Title: Excess manganese and polar metabolites in Bacillus subtilis lacking YqgC (negative-mode HILIC)

YqgC is a protein of Bacillus subtilis encoded in the same operon as the manganese superoxide dismutase SodA, and the study examines its role in manganese homeostasis. A yqgC deletion strain was grown in LB and exposed to 0.15 mM MnCl2 for 60 minutes, then compared with untreated cells of the same strain. Polar metabolites were measured by negative-mode HILIC mass spectrometry.

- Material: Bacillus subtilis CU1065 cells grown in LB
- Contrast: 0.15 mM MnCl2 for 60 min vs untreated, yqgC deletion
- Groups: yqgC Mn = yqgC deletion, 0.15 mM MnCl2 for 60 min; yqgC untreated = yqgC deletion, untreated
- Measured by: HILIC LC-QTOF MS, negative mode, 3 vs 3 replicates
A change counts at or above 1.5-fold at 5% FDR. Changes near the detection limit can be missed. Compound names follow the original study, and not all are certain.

Of 68 compounds tested, 7 were higher and 14 lower in “yqgC Mn” than in “yqgC untreated”.

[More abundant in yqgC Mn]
Compound	Factor	Same direction in
Phosphoenolpyruvic acid	3-fold	3/3
Methylcitric acid	2.6-fold	3/3
Homocitric acid	2.6-fold	3/3
Phenylpyruvic acid	1.7-fold	3/3
Citric acid	1.7-fold	3/3
6-Phosphoglucono-1,5-lactone	1.6-fold	3/3
CDP	1.6-fold	3/3

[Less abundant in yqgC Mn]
Molecule	Factor	Same direction in
Lactic acid	52-fold	3/3
Sedoheptulose 7-phosphate	5.7-fold	3/3
IMP	5.1-fold	3/3
Hexose phosphate	3.3-fold	3/3
Mannitol	2.9-fold	3/3
Galactitol	2.9-fold	3/3
Aspartate 4-semialdehyde	2.3-fold	3/3
N-Acetyl-2,4-diaminobutanoic acid	2.3-fold	3/3
Alanyl-alanine	2.3-fold	3/3
Glycine	2.3-fold	3/3
UDP-N-acetylglucosamine	2.2-fold	3/3
AMP	1.9-fold	3/3
Glutamine	1.8-fold	3/3
Hexose bisphosphate	1.5-fold	3/3

Lactate falls about 50-fold, the largest change, while phosphoenolpyruvate and citrate rise. Sedoheptulose 7-phosphate, hexose phosphate and IMP also decrease.